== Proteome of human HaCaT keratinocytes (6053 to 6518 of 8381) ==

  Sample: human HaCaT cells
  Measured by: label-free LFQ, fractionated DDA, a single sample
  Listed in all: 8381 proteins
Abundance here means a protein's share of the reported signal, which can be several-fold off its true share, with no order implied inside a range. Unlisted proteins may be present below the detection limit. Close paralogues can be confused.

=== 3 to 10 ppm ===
  A8K0P2 (inorganic diphosphatase)
  A8K6D4 (NAD kinase)
  A8K7W3 (Protein SGT1 homolog)
  A8K8U3 (Calcium-transporting ATPase)
  ABCG2 (Broad substrate specificity ATP-binding cassette transporter ABCG2)
  ABHD4 ((Lyso)-N-acylphosphatidylethanolamine lipase)
  ABI2 (Abl interactor 2)
  ABITRAM (Protein Abitram)
  ACAD8 (Isobutyryl-CoA dehydrogenase, mitochondrial)
  ACSS1 (Acetyl-coenzyme A synthetase 2-like, mitochondrial)
  ADAM17 (Disintegrin and metalloproteinase domain-containing protein 17)
  ADAM8 (Disintegrin and metalloproteinase domain-containing protein 8)
  ADCK1 (AarF domain-containing protein kinase 1)
  ADD2 (Beta-adducin)
  ADGRG1 (Adhesion G-protein coupled receptor G1)
  AFAP1 (Actin filament-associated protein 1)
  AFF1 (AF4/FMR2 family member 1)
  AGFG2 (Arf-GAP domain and FG repeat-containing protein 2)
  AGO1 (Protein argonaute-1)
  AGPAT1 (1-acyl-sn-glycerol-3-phosphate acyltransferase alpha)
  AHR (Aryl hydrocarbon receptor)
  ALKBH1 (Nucleic acid dioxygenase ALKBH1)
  ANKIB1 (Ankyrin repeat and IBR domain-containing protein 1)
  ANKRD40 (Ankyrin repeat domain-containing protein 40)
  AP1AR (AP-1 complex-associated regulatory protein)
  AP3M2 (AP-3 complex subunit mu-2)
  AP4M1 (AP-4 complex subunit mu-1)
  APH1A (Gamma-secretase subunit APH-1A)
  ARB2A (Cotranscriptional regulator ARB2A)
  ARFRP1 (ADP-ribosylation factor-related protein 1)
  ARHGAP10 (Rho GTPase-activating protein 10)
  ARID5B (AT-rich interactive domain-containing protein 5B)
  ARL14EP (ARL14 effector protein)
  ARL15 (ADP-ribosylation factor-like protein 15)
  ASB9 (Ankyrin repeat and SOCS box protein 9)
  ASMTL (Probable bifunctional dTTP/UTP pyrophosphatase/methyltransferase protein)
  ASPM (Abnormal spindle-like microcephaly-associated protein)
  ATAT1 (Alpha-tubulin N-acetyltransferase 1)
  ATP11A (Phospholipid-transporting ATPase IH)
  ATP13A3 (Polyamine-transporting ATPase 13A3)
  ATRN (Attractin)
  AXIN1 (Axin-1)
  B2R8U0 (cDNA, FLJ94063, highly similar to Homo sapiens activating transcription factor 7 (ATF7), mRNA)
  B3GAT3 (Galactosylgalactosylxylosylprotein 3-beta-glucuronosyltransferase 3)
  B3GLCT (Beta-1,3-glucosyltransferase)
  B4DH07 (Presequence protease, mitochondrial)
  B4DLY4 (Aconitate hydratase, mitochondrial)
  B4DQZ7 (cDNA FLJ50838, highly similar to Apoptotic chromatin condensation inducer in thenucleus)
  B4GALT3 (Beta-1,4-galactosyltransferase 3)
  B4GALT5 (Beta-1,4-galactosyltransferase 5)
  B4GALT6 (Beta-1,4-galactosyltransferase 6)
  B4GAT1 (Beta-1,4-glucuronyltransferase 1)
  B7Z363 (cDNA FLJ58775)
  B8XCX8 (EPC1/ASXL2b fusion protein)
  BAP1 (Ubiquitin carboxyl-terminal hydrolase BAP1)
  BICRA (BRD4-interacting chromatin-remodeling complex-associated protein)
  BLOC1S4 (Biogenesis of lysosome-related organelles complex 1 subunit 4)
  BLTP3B (Bridge-like lipid transfer protein family member 3B)
  BORCS6 (BLOC-1-related complex subunit 6)
  BRWD1 (Bromodomain and WD repeat-containing protein 1)
  C19orf53 (Leydig cell tumor 10 kDa protein homolog)
  C1orf122 (Uncharacterized protein C1orf122)
  C1orf52 (UPF0690 protein C1orf52)
  C2orf69 (Mitochondrial protein C2orf69)
  C5orf24 (UPF0461 protein C5orf24)
  CAAP1 (Caspase activity and apoptosis inhibitor 1)
  CAPN15 (Calpain-15)
  CASP14 (Caspase-14)
  CASP8AP2 (CASP8-associated protein 2)
  CCDC117 (Coiled-coil domain-containing protein 117)
  CCDC138 (Coiled-coil domain-containing protein 138)
  CCDC18 (Coiled-coil domain-containing protein 18)
  CCDC32 (Coiled-coil domain-containing protein 32)
  CCDC61 (Centrosomal protein CCDC61)
  CCND1 (G1/S-specific cyclin-D1)
  CCNT2 (Cyclin-T2)
  CDC25C (M-phase inducer phosphatase 3)
  CDC42EP3 (Cdc42 effector protein 3)
  CDCA7 (Cell division cycle-associated protein 7)
  CDR2 (Cerebellar degeneration-related protein 2)
  CEACAM1 (Cell adhesion molecule CEACAM1)
  CELSR2 (Cadherin EGF LAG seven-pass G-type receptor 2)
  CENPK (Centromere protein K)
  CENPM (Centromere protein M)
  CENPU (Centromere protein U)
  CEP128 (Centrosomal protein of 128 kDa)
  CEP192 (Centrosomal protein of 192 kDa)
  CEP63 (Centrosomal protein of 63 kDa)
  CEP76 (Centrosomal protein of 76 kDa)
  CEP83 (Centrosomal protein of 83 kDa)
  CHCHD10 (Coiled-coil-helix-coiled-coil-helix domain-containing protein 10, mitochondrial)
  CHD9 (Chromodomain-helicase-DNA-binding protein 9)
  CHMP1B (Charged multivesicular body protein 1b)
  CIC (Protein capicua homolog)
  CLCA4 (Calcium-activated chloride channel regulator 4)
  CLK2 (Dual specificity protein kinase CLK2)
  CLOCK (Circadian locomoter output cycles protein kaput)
  COX19 (Cytochrome c oxidase assembly protein COX19)
  CRADD (Death domain-containing protein CRADD)
  CRIPT (Cysteine-rich PDZ-binding protein)
  CRTC2 (CREB-regulated transcription coactivator 2)
  CRTC3 (CREB-regulated transcription coactivator 3)
  CYBRD1 (Plasma membrane ascorbate-dependent reductase CYBRD1)
  CYSTM1 (Cysteine-rich and transmembrane domain-containing protein 1)
  DCAF16 (DDB1- and CUL4-associated factor 16)
  DCUN1D3 (DCN1-like protein 3)
  DENND3 (DENN domain-containing protein 3)
  DGKH (Diacylglycerol kinase eta)
  DIPK2A (Divergent protein kinase domain 2A)
  DISP2 (Protein dispatched homolog 2)
  DMAC2 (Distal membrane-arm assembly complex protein 2)
  DMD (Dystrophin)
  DMXL2 (DmX-like protein 2)
  DNA2 (DNA replication ATP-dependent helicase/nuclease DNA2)
  DNAJC25 (DnaJ homolog subfamily C member 25)
  DOCK10 (Dedicator of cytokinesis protein 10)
  DOLPP1 (Dolichyldiphosphatase 1)
  DPYD (Dihydropyrimidine dehydrogenase [NADP(+)])
  DUOXA1 (Dual oxidase maturation factor 1)
  DUSP9 (Dual specificity protein phosphatase 9)
  EIF2AK1 (Eukaryotic translation initiation factor 2-alpha kinase 1)
  ELF2 (E74-like factor 2 (Ets domain transcription factor), isoform CRA_b)
  EMB (Embigin)
  EMC9 (ER membrane protein complex subunit 9)
  EML1 (Echinoderm microtubule-associated protein-like 1)
  ENKD1 (Enkurin domain-containing protein 1)
  EPHB3 (Ephrin type-B receptor 3)
  ETV3 (ETS translocation variant 3)
  ETV6 (Transcription factor ETV6)
  FAAP100 (Fanconi anemia core complex-associated protein 100)
  FAM110A (Protein FAM110A)
  FAM118A (Protein FAM118A)
  FAM185A (Protein FAM185A)
  FAM210A (Protein FAM210A)
  FBRS (Probable fibrosin-1)
  FBXW11 (F-box/WD repeat-containing protein 11)
  FBXW5 (F-box/WD repeat-containing protein 5)
  FBXW9 (F-box/WD repeat-containing protein 9)
  FCSK (L-fucose kinase)
  FDX2 (Ferredoxin-2, mitochondrial)
  FER (Tyrosine-protein kinase Fer)
  FHIP1A (FHF complex subunit HOOK-interacting protein 1A)
  FHIP1B (FHF complex subunit HOOK-interacting protein 1B)
  FITM2 (Acyl-coenzyme A diphosphatase FITM2)
  FOSB (Protein FosB)
  FOXJ2 (Forkhead box protein J2)
  FOXM1 (Forkhead box protein M1)
  FOXP4 (Forkhead box protein P4)
  FRMD4A (FERM domain-containing protein 4A)
  FRMD5 (FERM domain-containing protein 5)
  FRMPD4 (FERM and PDZ domain-containing protein 4)
  GALNT4 (Polypeptide N-acetylgalactosaminyltransferase 4)
  GAS6 (Growth arrest-specific protein 6)
  GATAD1 (GATA zinc finger domain-containing protein 1)
  GCFC2 (Intron Large complex component GCFC2)
  GCOM1 (DNA-directed RNA polymerase II subunit GRINL1A)
  GDAP2 (Ganglioside-induced differentiation-associated protein 2)
  GDPD3 (Lysophospholipase D GDPD3)
  GEMIN8 (Gem-associated protein 8)
  GFOD1 (Glucose-fructose oxidoreductase domain-containing protein 1)
  GGNBP2 (Gametogenetin-binding protein 2)
  GIGYF1 (GRB10-interacting GYF protein 1)
  GNAI1 (Guanine nucleotide-binding protein G(i) subunit alpha-1)
  GNG7 (Guanine nucleotide-binding protein G(I)/G(S)/G(O) subunit gamma-7)
  GNPDA2 (Glucosamine-6-phosphate deaminase 2)
  GNPTAB (N-acetylglucosamine-1-phosphotransferase subunits alpha/beta)
  GNPTG (N-acetylglucosamine-1-phosphotransferase subunit gamma)
  GPN2 (GPN-loop GTPase 2)
  GPRIN1 (G protein-regulated inducer of neurite outgrowth 1)
  GRPEL2 (GrpE protein homolog 2, mitochondrial)
  GSKIP (GSK3B-interacting protein)
  GSPT2 (Eukaryotic peptide chain release factor GTP-binding subunit ERF3B)
  GTF2IRD1 (General transcription factor II-I repeat domain-containing protein 1)
  GTF3A (Transcription factor IIIA)
  GTPBP2 (GTP-binding protein 2)
  GTPBP8 (GTP-binding protein 8)
  GUF1 (Translation factor GUF1, mitochondrial)
  HAUS7 (HAUS augmin-like complex subunit 7)
  HAUS8 (HAUS augmin-like complex subunit 8)
  HDAC8 (Histone deacetylase 8)
  HEL-176 (Epididymis luminal protein 176)
  HERPUD1 (Homocysteine-responsive endoplasmic reticulum-resident ubiquitin-like domain member 1 protein)
  HERPUD2 (Homocysteine-responsive endoplasmic reticulum-resident ubiquitin-like domain member 2 protein)
  HLCS (Biotin--protein ligase)
  HMGXB4 (HMG domain-containing protein 4)
  HOMER1 (Homer protein homolog 1)
  HOMEZ (Homeobox and leucine zipper protein Homez)
  HPSE (Heparanase)
  IBTK (Inhibitor of Bruton tyrosine kinase)
  ID1 (DNA-binding protein inhibitor ID-1)
  IFT122 (Intraflagellar transport protein 122 homolog)
  IFT20 (Intraflagellar transport protein 20 homolog)
  IFT52 (Intraflagellar transport protein 52 homolog)
  IFT56 (Intraflagellar transport protein 56)
  IFT88 (Intraflagellar transport protein 88 homolog)
  IGFBP7 (Insulin-like growth factor-binding protein 7)
  INO80E (INO80 complex subunit E)
  INPP4A (Inositol polyphosphate-4-phosphatase type I A)
  INPP5B (Type II inositol 1,4,5-trisphosphate 5-phosphatase)
  IQSEC1 (IQ motif and SEC7 domain-containing protein 1)
  IRS2 (Insulin receptor substrate 2)
  JMJD4 (2-oxoglutarate and iron-dependent oxygenase JMJD4)
  JMJD7 (Bifunctional peptidase and (3S)-lysyl hydroxylase JMJD7)
  JPH1 (Junctophilin-1)
  KANSL2 (KAT8 regulatory NSL complex subunit 2)
  KANSL3 (KAT8 regulatory NSL complex subunit 3)
  KCTD10 (BTB/POZ domain-containing adapter for CUL3-mediated RhoA degradation protein 3)
  KCTD18 (BTB/POZ domain-containing protein KCTD18)
  KCTD9 (BTB/POZ domain-containing protein KCTD9)
  KDM2B (Lysine-specific demethylase 2B)
  KDM3A (Lysine-specific demethylase 3A)
  KDM4A (Lysine-specific demethylase 4A)
  KHNYN (Protein KHNYN)
  KIAA0319L (Dyslexia-associated protein KIAA0319-like protein)
  KIAA0753 (Protein moonraker)
  KIAA1191 (Putative monooxygenase p33MONOX)
  KIF16B (Kinesin-like protein KIF16B)
  KIF7 (Kinesin-like protein KIF7)
  KLHDC10 (Kelch domain-containing protein 10)
  KLHL26 (Kelch-like protein 26)
  KLHL36 (Kelch-like protein 36)
  KMT2B (Histone-lysine N-methyltransferase 2B)
  KPTN (KICSTOR complex protein kaptin)
  KRIT1 (Krev interaction trapped protein 1)
  KRT20 (Keratin, type I cytoskeletal 20)
  L1RE1 (LINE-1 retrotransposable element ORF1 protein)
  L3MBTL2 (Lethal(3)malignant brain tumor-like protein 2)
  LAMA1 (Laminin subunit alpha-1)
  LAPTM4A (Lysosomal-associated transmembrane protein 4A)
  LBH (Protein LBH)
  LENG8 (Leukocyte receptor cluster member 8)
  LIMCH1 (LIM and calponin homology domains-containing protein 1)
  LIPG (Endothelial lipase)
  LPIN1 (Phosphatidate phosphatase LPIN1)
  LRIF1 (Ligand-dependent nuclear receptor-interacting factor 1)
  LRRC42 (Leucine-rich repeat-containing protein 42)
  LYRM2 (LYR motif-containing protein 2)
  LZTR1 (Leucine-zipper-like transcriptional regulator 1)
  MAF1 (Repressor of RNA polymerase III transcription MAF1 homolog)
  MAP3K11 (Mitogen-activated protein kinase kinase kinase 11)
  MARCHF6 (E3 ubiquitin-protein ligase MARCHF6)
  MARF1 (Meiosis regulator and mRNA stability factor 1)
  MASTL (Serine/threonine-protein kinase greatwall)
  MAU2 (MAU2 chromatid cohesion factor homolog)
  MCM9 (DNA helicase MCM9)
  MCRS1 (Microspherule protein 1)
  MEAF6 (Chromatin modification-related protein MEAF6)
  MED21 (Mediator of RNA polymerase II transcription subunit 21)
  MED30 (Mediator of RNA polymerase II transcription subunit 30)
  MED31 (Mediator of RNA polymerase II transcription subunit 31)
  METTL17 (Ribosome assembly protein METTL17, mitochondrial)
  METTL5 (rRNA N(6)-adenosine-methyltransferase METTL5)
  MEX3C (RNA-binding E3 ubiquitin-protein ligase MEX3C)
  MICALL2 (MICAL-like protein 2)
  MIEF1 (Mitochondrial dynamics protein MIEF1)
  MMADHC (Cobalamin trafficking protein CblD)
  MMP24OS (Protein MMP24OS)
  MRGBP (MRG/MORF4L-binding protein)
  MRM2 (rRNA methyltransferase 2, mitochondrial)
  MROH6 (Maestro heat-like repeat-containing protein family member 6)
  MRPS21 (Small ribosomal subunit protein bS21m)
  MT-ND4 (NADH-ubiquinone oxidoreductase chain 4)
  MTF2 (Metal-response element-binding transcription factor 2)
  MTFR2 (Mitochondrial fission regulator 2)
  MUC1 (Mucin-1)
  MUL1 (Mitochondrial ubiquitin ligase activator of NFKB 1)
  MUS81 (Structure-specific endonuclease subunit MUS81)
  MYC (Myc proto-oncogene protein)
  NAF1 (H/ACA ribonucleoprotein complex non-core subunit NAF1)
  NAGA (Alpha-N-acetylgalactosaminidase)
  NARF (Nuclear prelamin A recognition factor)
  NBEAL1 (Neurobeachin-like protein 1)
  NCCRP1 (F-box only protein 50)
  NCOA6 (Nuclear receptor coactivator 6)
  ND1 (NADH-ubiquinone oxidoreductase chain 1)
  NDFIP1 (NEDD4 family-interacting protein 1)
  NDUFA11 (NADH dehydrogenase [ubiquinone] 1 alpha subcomplex subunit 11)
  NDUFAF6 (NADH dehydrogenase (ubiquinone) complex I, assembly factor 6)
  NDUFC1 (NADH dehydrogenase [ubiquinone] 1 subunit C1, mitochondrial)
  NFIA (Nuclear factor 1 A-type)
  NFIX (Nuclear factor 1 X-type)
  NFKBIA (NF-kappa-B inhibitor alpha)
  NFYB (Nuclear transcription factor Y subunit beta)
  NKIRAS2 (NF-kappa-B inhibitor-interacting Ras-like protein 2)
  NMRK1 (Nicotinamide riboside kinase 1)
  NOMO2/NOMO3 (BOS complex subunit NOMO2)
  NOS1AP (Carboxyl-terminal PDZ ligand of neuronal nitric oxide synthase protein)
  NRDE2 (Nuclear exosome regulator NRDE2)
  NT5C3B (7-methylguanosine phosphate-specific 5'-nucleotidase)
  NUDT14 (Uridine diphosphate glucose pyrophosphatase NUDT14)
  OGFOD2 (2-oxoglutarate and iron-dependent oxygenase domain-containing protein 2)
  ORAI1 (Calcium release-activated calcium channel protein 1)
  ORC6 (Origin recognition complex subunit 6)
  OTUD1 (OTU domain-containing protein 1)
  OXLD1 (Oxidoreductase-like domain-containing protein 1)
  PAFAH2 (Platelet-activating factor acetylhydrolase 2, cytoplasmic)
  PAIP2 (Polyadenylate-binding protein-interacting protein 2)
  PALM (Paralemmin-1)
  PAN2 (PAN2-PAN3 deadenylation complex catalytic subunit PAN2)
  PARL (Presenilin-associated rhomboid-like protein, mitochondrial)
  PARS2 (Probable proline--tRNA ligase, mitochondrial)
  PCBD2 (Pterin-4-alpha-carbinolamine dehydratase 2)
  PCDHGA11 (Protocadherin gamma-A11)
  PCGF2 (Polycomb group RING finger protein 2)
  PCOLN3
  PDE5A (cGMP-specific 3',5'-cyclic phosphodiesterase)
  PDRG1 (p53 and DNA damage-regulated protein 1)
  PDSS2 (All trans-polyprenyl-diphosphate synthase PDSS2)
  PFN2 (Profilin)
  PGM2L1 (Glucose 1,6-bisphosphate synthase)
  PHLDA1 (Pleckstrin homology-like domain family A member 1)
  PI4K2B (Phosphatidylinositol 4-kinase type 2-beta)
  PIGO (GPI ethanolamine phosphate transferase 3, catalytic subunit)
  PIK3CA (Phosphatidylinositol 4,5-bisphosphate 3-kinase catalytic subunit alpha isoform)
  PIK3CB (Phosphatidylinositol 4,5-bisphosphate 3-kinase catalytic subunit beta isoform)
  PIP4P1 (Type 1 phosphatidylinositol 4,5-bisphosphate 4-phosphatase)
  PITPNM3 (Membrane-associated phosphatidylinositol transfer protein 3)
  PLA2G4A (Cytosolic phospholipase A2)
  PLEKHM2 (Pleckstrin homology domain-containing family M member 2)
  PLEKHN1 (Pleckstrin homology domain-containing family N member 1)
  PLSCR3 (Phospholipid scramblase 3)
  PLTP (Phospholipid transfer protein)
  PMM1 (Phosphomannomutase 1)
  PNISR (Arginine/serine-rich protein PNISR)
  PNMA1 (Paraneoplastic antigen Ma1)
  PNPLA8 (Calcium-independent phospholipase A2-gamma)
  POC5 (Centrosomal protein POC5)
  POLR3G (DNA-directed RNA polymerase III subunit RPC7)
  POT1 (Protection of telomeres protein 1)
  PPCDC (Phosphopantothenoylcysteine decarboxylase)
  PPIP5K1 (Inositol hexakisphosphate and diphosphoinositol-pentakisphosphate kinase 1)
  PPP1R37 (Protein phosphatase 1 regulatory subunit 37)
  PPP3CC (Serine/threonine-protein phosphatase 2B catalytic subunit gamma isoform)
  PRDM2 (PR domain zinc finger protein 2)
  PRICKLE3 (Prickle planar cell polarity protein 3)
  PRKCZ (Protein kinase C zeta type)
  PRMT6 (Protein arginine N-methyltransferase 6)
  PRR14L (Protein PRR14L)
  PTPRE (Receptor-type tyrosine-protein phosphatase epsilon)
  R3HCC1L (Coiled-coil domain-containing protein R3HCC1L)
  RAB11A (Ras-related protein Rab-11A)
  RAB31 (Ras-related protein Rab-31)
  RAB43 (Ras-related protein Rab-43)
  RAD1 (Cell cycle checkpoint protein RAD1)
  RAD54L2 (Helicase ARIP4)
  RANBP17 (Ran-binding protein 17)
  RANBP6 (Ran-binding protein 6)
  RAP2A (Ras-related protein Rap-2a)
  RAPGEFL1 (Rap guanine nucleotide exchange factor-like 1)
  RASA2 (Ras GTPase-activating protein 2)
  RASSF10 (Ras association domain-containing protein 10)
  RASSF5 (Ras association domain-containing protein 5)
  RFWD3 (E3 ubiquitin-protein ligase RFWD3)
  RHOB (Rho-related GTP-binding protein RhoB)
  RIN2 (Ras and Rab interactor 2)
  RIPK2 (Receptor-interacting serine/threonine-protein kinase 2)
  RMI2 (RecQ-mediated genome instability protein 2)
  RNF10 (E3 ubiquitin-protein ligase RNF10)
  RNF121 (E3 ubiquitin ligase RNF121)
  RNF135 (E3 ubiquitin-protein ligase RNF135)
  RNF14 (E3 ubiquitin-protein ligase RNF14)
  RNF167 (E3 ubiquitin-protein ligase RNF167)
  RNF169 (E3 ubiquitin-protein ligase RNF169)
  RNF170 (E3 ubiquitin-protein ligase RNF170)
  RNF34 (E3 ubiquitin-protein ligase RNF34)
  RNF7 (RING-box protein 2)
  RNPC3 (RNA-binding region-containing protein 3)
  RPIA (Ribose-5-phosphate isomerase)
  RSBN1 (Lysine-specific demethylase 9)
  SCAI (Protein SCAI)
  SECISBP2 (Selenocysteine insertion sequence-binding protein 2)
  SELENOF (Selenoprotein F)
  SEMA3A (Semaphorin-3A)
  SEMA4B (Semaphorin-4B)
  SERINC3 (Serine incorporator 3)
  SERPINB4 (Serpin B4)
  SESN2 (Sestrin-2)
  SH3BGRL2 (SH3 domain-binding glutamic acid-rich-like protein 2)
  SINHCAF (SIN3-HDAC complex-associated factor)
  SIRT7 (NAD-dependent protein deacetylase sirtuin-7)
  SKAP2 (Src kinase-associated phosphoprotein 2)
  SLC11A2 (Natural resistance-associated macrophage protein 2)
  SLC12A7 (Solute carrier family 12 member 7)
  SLC25A32 (Solute carrier family 25 member 32)
  SLC30A5 (Proton-coupled zinc antiporter SLC30A5)
  SLC30A6 (Zinc transporter 6)
  SLC37A1 (Glucose-6-phosphate exchanger SLC37A1)
  SLC38A7 (Sodium-coupled neutral amino acid transporter 7)
  SLC39A6 (Zinc transporter ZIP6)
  SLC39A7 (Zinc transporter SLC39A7)
  SLC4A7 (Anion exchange protein)
  SLC9A6 (Sodium/hydrogen exchanger)
  SLCO3A1 (Solute carrier organic anion transporter family member 3A1)
  SNAPC1 (snRNA-activating protein complex subunit 1)
  SNCA (Alpha-synuclein)
  SORCS2 (VPS10 domain-containing receptor SorCS2)
  SPPL2A (Signal peptide peptidase-like 2A)
  SPRYD3 (SPRY domain-containing protein 3)
  SPTLC3 (Serine palmitoyltransferase 3)
  SRGAP3 (SLIT-ROBO Rho GTPase-activating protein 3)
  SS18 (Protein SSXT)
  SSBP4 (Single-stranded DNA-binding protein 4)
  SSH1 (Protein phosphatase Slingshot homolog 1)
  SSNA1 (Microtubule nucleation factor SSNA1)
  SSX2IP (Afadin- and alpha-actinin-binding protein)
  STARD3NL (STARD3 N-terminal-like protein)
  STAT5B (Signal transducer and activator of transcription 5B)
  STON2 (Stonin-2)
  STXBP4 (Syntaxin-binding protein 4)
  STYX (Serine/threonine/tyrosine-interacting protein)
  SYBU (Syntabulin)
  TADA1 (Transcriptional adapter 1)
  TAF1C (TATA box-binding protein-associated factor RNA polymerase I subunit C)
  TCEA3 (Transcription elongation factor A protein 3)
  TEX2 (Testis-expressed protein 2)
  TGFBR1 (TGF-beta receptor type-1)
  TGFBRAP1 (Transforming growth factor-beta receptor-associated protein 1)
  TICRR (Treslin)
  TIMM10B (Mitochondrial import inner membrane translocase subunit Tim10 B)
  TIMM22 (Mitochondrial import inner membrane translocase subunit Tim22)
  TIMP1 (Metalloproteinase inhibitor 1)
  TINAGL1 (Tubulointerstitial nephritis antigen-like)
  TINF2 (TERF1-interacting nuclear factor 2)
  TLCD3A (TLC domain-containing protein 3A)
  TM2D3 (TM2 domain-containing protein 3)
  TMCC1 (Transmembrane and coiled-coil domains protein 1)
  TMEM131 (Transmembrane protein 131)
  TMEM68 (DGAT1/2-independent enzyme synthesizing storage lipids)
  TMEM9B (Transmembrane protein 9B)
  TNFRSF10A (Tumor necrosis factor receptor superfamily member 10A)
  TP53I3 (Quinone oxidoreductase PIG3)
  TPPP3 (Tubulin polymerization-promoting protein family member 3)
  TRAF3IP1 (TRAF3-interacting protein 1)
  TRAPPC13 (Trafficking protein particle complex subunit 13)
  TRAPPC2L (Trafficking protein particle complex subunit 2-like protein)
  TRIM44 (Tripartite motif-containing protein 44)
  TRMT13 (tRNA:m(4)X modification enzyme TRM13 homolog)
  TSC22D1 (TSC22 domain family protein 1)
  TXNDC15 (Thioredoxin domain-containing protein 15)
  TYK2 (Non-receptor tyrosine-protein kinase TYK2)
  UBALD1 (UBA-like domain-containing protein 1)
  UBAP1 (Ubiquitin-associated protein 1)
  UBN1 (Ubinuclein-1)
  USP33 (Ubiquitin carboxyl-terminal hydrolase 33)
  USP54 (Ubiquitin carboxyl-terminal hydrolase 54)
  UTP23 (rRNA-processing protein UTP23 homolog)
  VEZT (Vezatin)
  VPS13B (Intermembrane lipid transfer protein VPS13B)
  VRK3 (Serine/threonine-protein kinase VRK3)
  WDR24 (GATOR2 complex protein WDR24)
  WDR45 (WD repeat domain phosphoinositide-interacting protein 4)
  WDR83 (WD repeat domain-containing protein 83)
  WDR91 (WD repeat-containing protein 91)
  WWOX (WW domain-containing oxidoreductase)
  WWTR1 (WW domain-containing transcription regulator protein 1)
  YAE1 (Protein YAE1 homolog)
  YEATS2 (YEATS domain-containing protein 2)
  YY2 (Transcription factor YY2)
  ZBTB9 (Zinc finger and BTB domain-containing protein 9)
  ZC3H8 (Zinc finger CCCH domain-containing protein 8)
  ZCCHC17 (Zinc finger CCHC domain-containing protein 17)
  ZFP36L1 (mRNA decay activator protein ZFP36L1)
  ZNF281 (Zinc finger protein 281)
  ZNF511 (Zinc finger protein 511)
  ZNF800 (Zinc finger protein 800)
  ZNRF2 (E3 ubiquitin-protein ligase ZNRF2)